cDNA FLJ59702, highly similar to NADPH--cytochrome P450 reductase (B4DJI8), Homo sapiens

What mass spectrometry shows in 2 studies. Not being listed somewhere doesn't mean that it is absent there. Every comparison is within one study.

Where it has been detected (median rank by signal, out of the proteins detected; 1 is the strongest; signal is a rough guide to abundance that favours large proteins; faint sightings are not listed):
* Mast97 cells | rank 1600 of 8700 (1 study)
* KCNR cells | rank 1900 of 8700 (1 study)
* MAST109 cells | rank 1900 of 8700 (1 study)
* SEM cells | rank 2700 of 8100 (1 study)